# PA 42:4

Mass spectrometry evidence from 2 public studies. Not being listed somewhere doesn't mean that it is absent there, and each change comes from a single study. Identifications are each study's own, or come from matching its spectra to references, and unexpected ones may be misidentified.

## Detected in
sciatic nerve (Mus musculus)	1 study

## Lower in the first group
10 days after rotator cuff tear vs before tear — left supraspinatus muscle of rats — 3.1x (n=5)
30 days after rotator cuff tear vs before tear — left supraspinatus muscle of rats — 2.1x (n=5)
60 days after rotator cuff tear vs before tear — left supraspinatus muscle of rats — 3.1x (n=5)